## Protein phosphorylation sites in human MIA PaCa-2 pancreatic cancer cells after P3H1 knockdown

MIA PaCa-2 is a KRAS-mutant human pancreatic ductal adenocarcinoma cell line. Prolyl 3-hydroxylase 1 (P3H1) is an endoplasmic reticulum enzyme that hydroxylates proline residues in collagen, working in a complex with CRTAP and cyclophilin B. The study links high P3H1 to poor outcome in pancreatic cancer. Here P3H1 was silenced with two independent siRNAs and compared with a non-targeting control siRNA, and phosphopeptides were enriched from whole-cell lysates by Ti4+-IMAC.

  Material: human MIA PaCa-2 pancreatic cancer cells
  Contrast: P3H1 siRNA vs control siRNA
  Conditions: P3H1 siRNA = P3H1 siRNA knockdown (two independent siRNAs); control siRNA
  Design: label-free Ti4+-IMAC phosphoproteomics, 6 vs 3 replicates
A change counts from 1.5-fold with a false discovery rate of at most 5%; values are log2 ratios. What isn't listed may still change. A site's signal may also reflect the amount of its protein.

Of 8189 phosphorylation sites compared, 8 were higher and none lower in “P3H1 siRNA” than in “control siRNA”.

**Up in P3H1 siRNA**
  POLR2A S1833 DNA-directed RNA polymerase II subunit RPB1 [A0A590UJN4]; +3.9, 4/4 agree, q=0.05
  RRM2 T33 Ribonucleoside-diphosphate reductase subunit M2 [P31350]; +3.6, 3/3 agree, q=0.03
  NOLC1 S623 Nucleolar and coiled-body phosphoprotein 1 [Q14978]; +3.2, 6/6 agree, q=0.03
  CD44 S706 CD44 antigen [P16070]; +3.1, 6/6 agree, q=0.03
  SZRD1 S107 SUZ RNA-binding domain-containing [Q7Z422]; +2.7, 5/5 agree, q=0.05
  RBM15B T532 Putative RNA-binding protein 15B [Q8NDT2]; +2.5, 4/4 agree, q=0.05
  U2AF2 S79 Splicing factor U2AF 65 kDa subunit [P26368]; +2.4, 6/6 agree, q=0.05
  RCC1 S11 Regulator of chromosome condensation [P18754]; +2.1, 6/6 agree, q=0.05

Every site that passed the threshold rose after knockdown. These include the RNA polymerase II C-terminal domain site S1833 on POLR2A, RRM2 T33, and sites on nucleolar and splicing proteins such as NOLC1, U2AF2 and RBM15B. Site intensities are not corrected for the abundance of the parent protein, so some increases may reflect more protein rather than a higher phosphorylated fraction.